**Small polar metabolites in raw corn kernels (Zea mays)**

Corn from grocery stores was prepared as usually eaten, then freeze-dried, ground and profiled by liquid chromatography–mass spectrometry in positive ion mode. This method targets small hydrophilic compounds such as amino acids, amines, vitamins and nucleosides.

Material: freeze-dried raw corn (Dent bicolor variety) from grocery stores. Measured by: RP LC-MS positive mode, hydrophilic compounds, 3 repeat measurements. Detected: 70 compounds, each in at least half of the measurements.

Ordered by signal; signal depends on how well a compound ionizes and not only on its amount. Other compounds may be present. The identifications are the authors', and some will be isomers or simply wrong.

Glutamic acid; Proline; Choline; Aspartic acid; Alanine; Phosphocholine; Isoleucine; Valine; Phenylalanine; Leucine; Trigonelline; Serine; Threonine; Lysine.
Phosphate; Tyrosine; Methionine; Glycerophosphocholine; beta-Alanine; Adenosine; S-Methylmethionine; Guanine; Hydroxyproline; Glutathione; N-Acetylproline; Methylphosphate; Citrulline; Nicotinic acid riboside.
Glycine; Feruloylputrescine; N-Monomethylarginine; Saccharopine; Ornithine; N-Acetylputrescine; Glutamic acid gamma-methyl ester; N,N,N-Trimethyl-alanylproline betaine; Pyridoxamine; Carboxyethyl-GABA; Glucosaminic acid; 5'-Methylthioadenosine; Glycerol 3-phosphate; N-Acetylglucosamine or N-Acetylgalactosamine.
1-Methyladenine; N6,N6-Dimethyllysine; Nicotinic acid; N-Acetylserine; Methionine sulfoxide; Dimethylethanolamine; Glycerophosphoethanolamine; gamma-Glutamylalanine; Putrescine; Thiamine; 4-Guanidinobutanoic acid; Hypotaurine; Cysteinylglycine; Homoserine lactone.
Thioproline; Imidazolelactic acid; Methionine sulfone; Cytosine; Nicotinamide; N2,N2-Dimethylguanosine; Ergothioneine; N6-Methyllysine; Imidazoleacetic acid; Sedoheptulose 7-phosphate; 3-Ureidopropionic acid; 2'-Deoxyadenosine; Pyridoxal; Phosphothreonine.

Glutamic acid, proline, choline, aspartic acid and alanine head the list. Feruloylputrescine, a hydroxycinnamic acid amide characteristic of maize kernels, is also detected.